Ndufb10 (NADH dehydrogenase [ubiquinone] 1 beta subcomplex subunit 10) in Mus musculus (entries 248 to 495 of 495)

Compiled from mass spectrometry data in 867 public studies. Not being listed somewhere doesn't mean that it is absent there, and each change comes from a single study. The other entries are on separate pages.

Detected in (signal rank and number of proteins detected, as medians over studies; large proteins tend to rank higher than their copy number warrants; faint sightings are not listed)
  ovary: rank 1900 of 6900 (2 studies, 1600 to 2200)
  Hepa 1-6 cells: rank 1800 of 6100 (2 studies, 1500 to 2100)
  AML12 cells: rank 1500 of 4100 (3 studies, 1000 to 1800)
  morula: rank 1500 of 4300 (2 studies, 1100 to 2000)
  cecal submucosal edema: rank 1100 of 2100 (1 study)
  retinal progenitor cells: rank 1700 of 4700 (1 study)
  bone marrow-derived dendritic cells: rank 1300 of 2900 (2 studies)
  preosteoclasts: rank 1800 of 5600 (1 study)
  lymph node fibroblastic reticular cells: rank 1300 of 2800 (1 study)
  cytotoxic T cells: rank 2000 of 6600 (5 studies, 1600 to 2500)
  embryonic stem cells: rank 1700 of 4900 (24 studies, middle half 1300 to 2100)
  granulosa cells: rank 1400 of 3200 (1 study)
  tenocytes: rank 1900 of 6200 (1 study)
  colonic mucus: rank 950 of 1500 (1 study)
  colon (Mus musculus with Citrobacter rodentium): rank 1700 of 4700 (1 study)
  8-cell embryo: rank 1600 of 3900 (2 studies, 1100 to 2000)
  spermatocytes: rank 2100 of 7000 (1 study)
  blood basophils: rank 1500 of 3700 (1 study)
  skin fibroblasts: rank 1900 of 5400 (1 study)
  MutuDC cells: rank 2000 of 6400 (1 study)
  type II pneumocytes: rank 1000 of 1600 (1 study)
  bone marrow-derived dendritic cells (Mus musculus with Murine coronavirus): rank 1300 of 2600 (1 study)
  embryo: rank 1900 of 5400 (2 studies, 1100 to 2700)
  T cells: rank 2000 of 6100 (3 studies, 540 to 2200)
  somites: rank 2300 of 7500 (1 study)
  alveolar type 2 cells: rank 1600 of 3700 (1 study)
  B16 cells: rank 2000 of 5600 (1 study)
  embryo head: rank 2300 of 7400 (1 study)
  reticulocytes: rank 1400 of 2700 (1 study)
  AML cells: rank 2000 of 5600 (1 study)
  blood myeloid cells: rank 2100 of 6000 (1 study)
  Pfa1 embryonic fibroblasts: rank 1400 of 2800 (1 study)
  T-cell blasts: rank 1800 of 4100 (1 study)
  LM3 cells: rank 2100 of 5800 (1 study)
  CT26 cells: rank 1300 of 2100 (1 study)
  kidney medullary cells: rank 1800 of 4200 (1 study)
  reprogrammed hepatocytes: rank 1700 of 3800 (1 study)
  Paneth cells (Mus musculus with Salmonella enterica): rank 1900 of 4600 (1 study)
  LLC cells: rank 2100 of 5500 (1 study)
  pluripotent stem cells: rank 2400 of 7000 (1 study)
  mini-oocytes: rank 2200 of 6000 (1 study)
  Ba/F3 cells: rank 2000 of 4900 (3 studies, 1400 to 2700)
  CLU177 cells: rank 1900 of 4100 (1 study)
  anterior presomitic mesoderm: rank 2600 of 7500 (1 study)
  spleen T cells: rank 1700 of 3300 (1 study)
  posterior presomitic mesoderm: rank 2600 of 7400 (1 study)
  mIMCD-3 cells: rank 2200 of 5100 (2 studies, 2100 to 2200)
  cortical astrocytes: rank 1900 of 3900 (2 studies, 700 to 3100)
  synovial fluid cells: rank 1700 of 3100 (1 study)
  N9 microglia: rank 2500 of 6300 (1 study)
  NSC-34 cells: rank 2500 of 6300 (1 study)
  RAW264.7 cells (Mus musculus with Streptococcus suis): rank 1700 of 2800 (1 study)
  MPC3 cells: rank 1600 of 2500 (1 study)
  C2C12 cells: rank 2500 of 6100 (2 studies, 1400 to 3500)
  pericytes: rank 2300 of 5000 (1 study)
  lymph node T cells: rank 2700 of 7000 (1 study)
  Th2 cells: rank 2800 of 7200 (2 studies, 2000 to 3500)
  spinal cord neural stem cells: rank 2500 of 5400 (1 study)
  head: rank 2700 of 5800 (1 study)
  gastruloids: rank 2500 of 5000 (1 study)
  IMG microglial cells: rank 3200 of 7700 (2 studies, 2600 to 3700)
  NIH-3T3 cells: rank 2900 of 5700 (5 studies, 1700 to 3100)
  liver sinusoidal endothelial cells: rank 3100 of 6500 (1 study)
  liver endothelial cells: rank 2500 of 4100 (1 study)
  inhibitory forebrain neurons: rank 2500 of 3800 (1 study)
  neocortex: rank 2900 of 5100 (1 study)
  ML-1 cells: rank 3500 of 7000 (1 study)
  CGR8 cells: rank 3400 of 6000 (1 study)
  B16-F10 cells: rank 4000 of 7400 (1 study)
  activated splenocytes: rank 3400 of 5000 (1 study)
  MH22a cells: rank 4100 of 6300 (1 study)

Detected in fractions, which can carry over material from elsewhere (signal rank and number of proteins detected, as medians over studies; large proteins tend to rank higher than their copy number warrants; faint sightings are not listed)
  heart, membranes: rank 100 of 3800 (2 studies, 100 to 110)
  brown adipocytes, mitochondria: rank 110 of 3200 (1 study)
  hippocampus, autophagic vesicles: rank 99 of 1800 (1 study)
  heart, integral membranes: rank 80 of 1100 (1 study)
  kidney tubular epithelial cells, mitochondria: rank 94 of 1400 (1 study)
  prostate dorsolateral lobe, extracellular matrix: rank 89 of 1200 (1 study)
  heart, mitochondria: rank 92 of 890 (15 studies, middle half 60 to 98)
  heart, amyloid fibrils: rank 54 of 310 (1 study)
  skeletal muscle, soluble fraction: rank 170 of 3100 (1 study)
  striatum, synaptosomes: rank 300 of 7800 (1 study)
  kidney, nuclear extract: rank 290 of 7200 (1 study)
  brown adipose tissue, mitochondria: rank 120 of 1100 (6 studies, 67 to 260)
  brain and spinal cord, myelin: rank 240 of 4400 (1 study)
  striatum, synaptic membranes: rank 190 of 2700 (2 studies, 150 to 230)
  skeletal muscle, mitochondria: rank 96 of 680 (2 studies, 91 to 100)
  brain, mitochondria: rank 180 of 2400 (3 studies, 75 to 180)
  kidney, mitochondria: rank 160 of 1600 (1 study)
  cerebral cortex, synaptosomes: rank 380 of 8100 (1 study)
  GT1-7 cells, light organelle pellet: rank 260 of 3500 (1 study)
  inferior colliculus, synaptosome-enriched P2 fraction: rank 340 of 4700 (1 study)
  hippocampus, P2 membrane fraction: rank 270 of 2900 (1 study)
  skeletal muscle, myofibrillar fraction: rank 170 of 1100 (1 study)
  striatum, synaptic mitochondria: rank 170 of 1000 (1 study)
  skeletal muscle, integral membranes: rank 180 of 1100 (1 study)
  skeletal muscle, insoluble fraction: rank 230 of 1800 (1 study)
  hippocampus, synaptosomes: rank 300 of 3100 (5 studies, 180 to 350)
  kidney, integral membranes: rank 240 of 1700 (1 study)
  kidney, extracted fraction: rank 280 of 2300 (1 study)
  neocortex, polysomes: rank 260 of 2000 (1 study)
  retina, membranes: rank 300 of 2600 (2 studies, 130 to 480)
  synaptosomes: rank 290 of 2300 (2 studies, 220 to 350)
  liver, mitochondria: rank 270 of 2000 (7 studies, 50 to 530)
  spinal cord, insoluble fraction: rank 380 of 3800 (1 study)
  hippocampus, plaque penumbra 2: rank 130 of 440 (1 study)
  intestinal organoids, mitochondria: rank 330 of 2700 (1 study)
  GT1-7 cells, mitochondria: rank 380 of 3400 (1 study)
  bone marrow, membranes: rank 620 of 8500 (1 study)
  heart left ventricle, soluble fraction: rank 420 of 3800 (1 study)
  cortical neuron soma, soma: rank 540 of 5800 (1 study)
  liver, nuclear extract: rank 590 of 6500 (1 study)
  cerebral cortex, synaptic membranes: rank 250 of 1100 (1 study)
  forebrain, integral membranes: rank 330 of 1900 (1 study)
  liver, cytoplasm: rank 620 of 6600 (1 study)
  spleen, integral membranes: rank 370 of 2200 (1 study)
  prefrontal cortex, synaptic membranes: rank 460 of 3100 (1 study)
  brain, extracellular vesicles: rank 300 of 1200 (2 studies, 290 to 310)
  cerebral cortex, synaptoneurosomes: rank 640 of 5500 (2 studies, 210 to 1100)
  brain, synaptoneurosomes: rank 570 of 4300 (1 study)
  sciatic nerve, myelin: rank 290 of 1000 (1 study)
  brain, synaptosomes: rank 400 of 1800 (1 study)
  brain, synaptic vesicles: rank 530 of 3100 (1 study)
  cerebellum, synaptic membranes: rank 530 of 3000 (1 study)
  liver, membranes: rank 570 of 3500 (1 study)
  cortical neuron neurites, neurites: rank 660 of 4500 (1 study)
  lung, extracellular vesicles: rank 510 of 2600 (1 study)
  splenic dendritic cells, intracellular compartment: rank 380 of 1500 (1 study)
  primary hepatocytes, insoluble fraction: rank 490 of 2200 (1 study)
  cerebral cortex, synaptic fraction: rank 430 of 1700 (1 study)
  striatum synaptosomes, synaptosomes: rank 540 of 2500 (1 study)
  neocortex, 80S ribosomes: rank 520 of 2200 (1 study)
  brain, myelin: rank 440 of 1600 (1 study)
  frontal cortex, synaptosomes: rank 610 of 3000 (1 study)
  intestine, integral membranes: rank 500 of 1900 (1 study)
  brain microvessels, microvascular fragments: rank 1100 of 9100 (1 study)
  embryonic stem cells, nucleus: rank 960 of 6700 (1 study)
  brain, membranes: rank 740 of 3900 (3 studies, 150 to 990)
  hippocampus, FACS-sorted mossy fiber synaptosomes: rank 600 of 2400 (1 study)
  gastrocnemius muscle, soluble fraction: rank 830 of 4300 (1 study)
  lung, integral membranes: rank 590 of 2200 (1 study)
  lung, nuclear extract: rank 1100 of 7400 (1 study)
  gonadal white adipocytes, culture medium: rank 1300 of 6900 (1 study)
  embryonic fibroblasts, membranes: rank 1000 of 3700 (1 study)
  cerebral cortex, cytosol: rank 1800 of 8200 (1 study)
  small intestinal epithelial cells, membranes: rank 1700 of 6400 (1 study)

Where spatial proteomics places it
  mitochondrion: cortical neurons, liver, E14TG2a cells

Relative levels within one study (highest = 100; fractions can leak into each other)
  kidney mitochondria 100, heart mitochondria 99, brown adipose tissue mitochondria 34, liver mitochondria 15
  right ventricle 100, left ventricle 46, left atrium 39, right atrium 35
  heart 100, kidney 66, lung 53, liver 50, down to spleen 35
  kidney 100, lung 33, spleen 13, thymus 12
  kidney 100, brain 62, liver 53
  heart 100, skeletal muscle 32, kidney 31, brain 30, down to spleen 3
  dorsal spinal cord 100, dorsal root ganglion 42, sciatic nerve 23, paw skin 17
  retina 100, cone photoreceptors 84, rod photoreceptors 29
  fractions of 4T1 cells: motile vesicles 100, 2800 g pellet 61, blebbisomes 49, large extracellular vesicles 9, down to small extracellular vesicles 1

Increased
  angiotensin II infusion vs saline — aorta segments of adult male Ldlr-/- mice — 1.5-fold (n=48)
  voluntary wheel running vs sedentary, female mice at ZT4 — biceps femoris muscle of young mice — 1.6-fold (n=3)
  4 weeks vs 1 week of age — brain of C57BL/6J mice — 2.6-fold (n=9)
  12 weeks high-fat diet vs chow diet, in wild type — brown adipose tissue of mice — 1.4-fold (n=4)
  Zbed6 knockout vs wild type — C2C12 mouse myoblast cells — 1.6-fold
  CD3/CD28 activation for 24 h vs non-stimulated, empty vector — primary CD4+ T cells from mice transduced with an empty vector — 1.6-fold (n=4)
  CD3/CD28 activation for 48 h vs non-stimulated, empty vector — primary CD4+ T cells from mice transduced with an empty vector — 1.7-fold (n=4)
  CYLD-deficient vs wild-type, day 3 of reprogramming — mouse embryonic fibroblasts and early iPSC colonies during reprogramming with Yamanaka factors — 2.8-fold (n=3)
  CYLD-deficient vs wild-type, day 4 of reprogramming — mouse embryonic fibroblasts and early iPSC colonies during reprogramming with Yamanaka factors — 2.2-fold (n=3)
  differentiated enterocyte-like state (Wnt inhibition with IWP-2) vs crypt-like state (Wnt stimulation with CHIR99021) — mini-gut organoids grown from mouse Lgr5+ intestinal stem cells in Matrigel — 1.6-fold (n=3)
  differentiated (Wnt inhibition, IWP-2) vs crypt-like (Wnt stimulation, CHIR99021) — mini-gut organoids grown in Matrigel from mouse Lgr5+ intestinal stem cells — 1.6-fold (n=3)
  4 weeks vs 1 week of age — kidney of C57BL/6J mice — 3-fold (n=10)
  HCC recurrence vs no recurrence — distant normal liver tissue of mice with hepatocellular carcinoma — 1.9-fold (n=7)
  24 h 2D culture of primary hepatocytes vs whole liver — primary hepatocytes isolated from liver of adult male C57BL/6NTac mice and 2D-cultured vs liver of adult male C57BL/6NTac mice — 1.9-fold (n=8)
  zygotene vs leptotene spermatocytes — sorted male germ cells from mouse testis — 1.8-fold (n=3)
  cold (5 °C) vs thermoneutral (30 °C), 3 weeks — subcutaneous white adipose tissue of male C57BL/6J mice — 4.9-fold (n=5)
  5% protein vs 20% protein diet, both high-carbohydrate, wild type — white adipose tissue of mice — 2.5-fold (n=4)

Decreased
  Lactobacillus reuteri lysate vs untreated, day 8 of differentiation — 3T3-L1 adipocytes differentiated in culture — 1.7-fold (n=4)
  Compound 27 Elovl1 inhibitor (7 days) vs vehicle — membrane fraction of bone marrow cells from INR leukemic mice co-cultured with bone marrow endothelial cells — 2.3-fold (n=3)
  germline Ucp1 knockout vs wild type — brown adipose tissue of adult mice — 1.8-fold (n=8)
  CD3/CD28 stimulation for 48 h vs not stimulated, Foxk1 knockout — CD8+ T cells from wild-type mice — 1.6-fold (n=4)
  DSS colitis vs untreated — FFPE colon tissue of mice — 2.3-fold (n=3)
  wild-type C. rodentium-attached cells (6 dpi) vs uninfected — EpCAM+ colonic epithelial cells sorted from distal colon of C57BL/6 mice — 1.7-fold (n=3)
  CRM12 C. rodentium-attached cells (6 dpi) vs uninfected — EpCAM+ colonic epithelial cells sorted from distal colon of C57BL/6 mice — 1.5-fold (n=3)
  ZNG1 mutant vs wild type, both with Beng50 — cultured mouse cells with mutant ZNG1 vs cultured mouse cells with wild-type ZNG1 — 1.6-fold (n=4)
  Usp30 knockout vs wild type, IL-2 maintained — in vitro activated cytotoxic T lymphocytes from mouse, maintained in IL-2 — 4.5-fold (n=4)
  Usp30 knockout vs wild type, both restimulated with anti-CD3 for 4.5 h — in vitro activated cytotoxic T lymphocytes from mouse, maintained in IL-2 — 4.9-fold (n=4)
  Usp30 knockout vs wild type, both restimulated with anti-CD3 for 4.5 h plus cycloheximide — in vitro activated cytotoxic T lymphocytes from mouse, maintained in IL-2 — 5.3-fold (n=4)
  RAPIDASH eluate vs sucrose cushion pellet — ribosome-associated proteins enriched by RAPIDASH from mouse E14 embryonic stem cells vs ribosome-containing sucrose cushion pellet from mouse E14 embryonic stem cells — 1.7-fold (n=3)
  8 weeks high-fat diet vs 8 weeks regular chow — epididymal visceral white adipose tissue of mice — 1.7-fold (n=5)
  4 weeks high-fat diet then 4 weeks chow vs 8 weeks regular chow — epididymal visceral white adipose tissue of mice — 1.9-fold (n=5)
  Clpp knockout vs wild type — heart mitochondria isolated from 17-week-old mice — 1.8-fold (n=3)
  Ssbp1 knockout vs control — ultrapure mitochondria isolated from hearts of 11-week-old mice — 3.6-fold (n=5)
  Ssbp1 knockout vs control — ultrapure mitochondria isolated from hearts of 17-week-old mice — 3.6-fold (n=5)
  heterozygous Chchd10 mutant knock-in vs wild type — heart tissue of mice — 2.7-fold (n=4)
  Polrmt knockout vs control — Percoll-purified mitochondria from hearts of mice — 2.6-fold (n=9)
  Tfam knockout vs control — Percoll-purified mitochondria from hearts of mice — 4.8-fold (n=2)
  Mterf4 knockout vs control — Percoll-purified mitochondria from hearts of mice — 5.5-fold (n=4)
  Lrpprc knockout vs control — Percoll-purified mitochondria from hearts of mice — 2.3-fold (n=3); this study has 2 more such comparisons
  Slirp knockout vs wild type — Percoll-purified heart mitochondria of 12-week-old C57BL/6N mice — 1.6-fold (n=5)
  Barth syndrome model vs wild type, both given solvent — heart tissue of mice — 2.4-fold (n=3)
  Taz knockout vs wild type, both on regular chow — heart of mice fed regular chow or nicotinamide riboside chow — 2.1-fold (n=6)
  Rbm20 P635L knock-in vs wild type — NP-40 soluble fraction of left ventricles of 14-17 week old mice — 1.6-fold (n=6)
  Rbm20 R636Q knock-in vs wild type — NP-40 soluble fraction of left ventricles of 14-17 week old mice — 1.5-fold (n=6)
  cardiomyocyte Rhot1/2 knockout vs control, at 4 weeks of age — left ventricular heart tissue of mice with cardiomyocyte-selective Rhot1/2 deletion or controls — 1.6-fold (n=6)
  Stard7 intestinal epithelial knockout vs Stard7 floxed control, in Apc+/Min mice — intestinal crypts from 100-day-old Apc+/Min mice — 1.9-fold (n=5)
  unilateral ureteral obstruction vs sham operation — kidney of adult mice — 3.8-fold (n=5)
  DEN-induced tumor vs saline-treated liver — mitochondria isolated from liver of adult C3H/HeJ mice — 1.5-fold (n=8)
  DEN-induced tumor vs nontumor tissue of DEN-treated mice — mitochondria isolated from liver of adult C3H/HeJ mice — 2-fold (n=9)
  Apc/Smad4 intestinal cancer cachexia vs wild-type littermates, males — liver of C57BL/6N-background mice — 1.4-fold (n=2)
  MYC-driven hepatocellular carcinoma (MYC on) vs normal liver (MYC off) — liver of LAP-tTA/tetO-MYC mice — 1.9-fold (n=9)
  IMT vs vehicle, both on a chow diet — liver tissue of adult male C57BL/6N mice on a chow diet — 1.7-fold (n=3)
  IMT vs vehicle, both on a high-fat diet — liver tissue of adult male C57BL/6N mice on a high-fat diet — 1.9-fold (n=3)
  IMT vs vehicle, both on a chow diet — ultrapure mitochondria isolated from liver of adult male C57BL/6N mice on a chow diet — 2-fold (n=3)
  IMT vs vehicle, both on a high-fat diet — ultrapure mitochondria isolated from liver of adult male C57BL/6N mice on a high-fat diet — 2.2-fold (n=3)
  Western diet with sugar water vs low-fat control diet — liver of adult male B6129SF1/J mice — 2.8-fold (n=10)
  liver-specific Lonp1 knockout vs wild type — liver of mice — 1.9-fold (n=3)
  hepatocyte-specific Atg7 knockout vs control — cytoplasmic fraction of livers from 3-month-old C57BL/6 mice — 1.6-fold
  4F mini-oocytes (day 21) vs in vivo fully grown oocytes — oocyte-like cells (mini-oocytes) induced in culture from mouse embryonic stem cells vs fully grown oocytes collected from ovaries of mice — 4.3-fold (n=3)
  monocytic MDSC vs TAM — purified monocytic myeloid-derived suppressor cells differentiated ex vivo from bone marrow of C57BL/6 mice vs ex vivo differentiated bone marrow-derived myeloid cells of C57BL/6 mice cultured in B16F0-MCSF conditioned medium — 4.9-fold (n=3)
  Pkp2 conditional knockout vs control — right ventricle of mice — 2.1-fold (n=5)
  PolgA mtDNA mutator vs wild type, both sedentary — striatum of 30-week-old male mice — 1.3-fold (n=4)
  smooth muscle-specific LRP1 knockout vs wild type — superior mesenteric artery of 14-week-old mice — 2.3-fold (n=4)
  high-fat diet vs control diet — visceral white adipose tissue of adult male C57BL/6 mice — 1.7-fold (n=6)

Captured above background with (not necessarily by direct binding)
  ATG7(2) pull-down vs empty vector pull-down — anti-FLAG pull-downs from Atg7 knockout mouse embryonic fibroblasts — 4.1-fold (n=3)
  BMAL1 pull-down vs IgG, nucleolar fraction at ZT20 — pull-downs from nucleolar fractions of livers of wild-type mice vs pull-downs from pooled nucleoplasmic and nucleolar fractions of livers of wild-type mice — 3.2-fold (n=4)
  SSBP1 antibody vs PABPC1 antibody — antibody-guided proximity-labeling pull-downs from mouse RAW264.7 macrophage cells — 3.1-fold (n=3)
  APEX2 labeling vs APEX2-negative control — streptavidin pull-downs from ventral midbrain of adult mice with APEX2 expressed in dopaminergic neurons — quantified only in VM APEX2 (n=4)

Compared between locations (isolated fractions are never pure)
  MoVes vs small EVs — extracellular vesicles from mouse 4T1 breast cancer cells — 200-fold higher (n=3)
  MoVes vs large EVs — extracellular vesicles from mouse 4T1 breast cancer cells — 9.4-fold higher (n=3)
  cerebellum vs hippocampus, males — Mus musculus synaptic membranes — 2.1-fold higher (n=4)
  GFP-positive interneurons vs GFP-negative cells, both from sham mice — Mus musculus — 1.8-fold lower (n=6)
  dorsal spinal cord vs dorsal root ganglia — Mus musculus — 2.4-fold higher (n=6)
  BFP-positive vs reporter-negative cells — FACS-sorted cells from mouse embryonic stem cell-derived gastruloids — 1.7-fold lower (n=3)
  heart vs brown adipose tissue — Mus musculus mitochondria — 3.1-fold higher (n=5)
  heart vs skeletal muscle — Mus musculus — 2.3-fold higher (n=4)
  kidney vs liver — Mus musculus mitochondria — 6.7-fold higher (n=5)
  kidney vs brain — Mus musculus — 1.6-fold higher (n=2)
  kidney vs liver, ZT4 — Mus musculus nuclear extract — 1.7-fold higher (n=3)
  kidney vs liver, ZT7 — Mus musculus nuclear extract — 6.1-fold higher (n=3)
  Lgr5-high cells vs Lgr5-low cells — Mus musculus — 1.5-fold lower (n=12)
  liver vs heart — Mus musculus mitochondria — 6.6-fold lower (n=5)
  liver vs brain — Mus musculus — 1.7-fold lower (n=2)
  lung vs kidney — Mus musculus — 3.5-fold lower (n=3)
  lung vs liver — Mus musculus membranes — 3.9-fold lower (n=3)
  lung vs liver, ZT7 — Mus musculus nuclear extract — 2.6-fold higher (n=3)
  lung vs liver, ZT10 — Mus musculus nuclear extract — 3.5-fold lower (n=3)
  outer nuclear layer vs photoreceptor segments, in control mice — Mus musculus — 7.8-fold lower (n=6)
  right atrium vs right ventricle — heart tissue of mice — 2.8-fold lower (n=3)
  epithelial cell-enriched fraction vs whole jejunum tissue — Mus musculus — 1.6-fold higher (n=9)
  TIS vs parental cell lysate — Mus musculus T-cell blasts — quantified only in CD8 T cells (n=3)
  exosomes vs parental cell lysate — Mus musculus T-cell blasts — quantified only in CD8 T cells (n=3)
  tendon vs muscle-tendon junction — soleus muscle of mice, dissected into parts — 1.9-fold lower (n=4)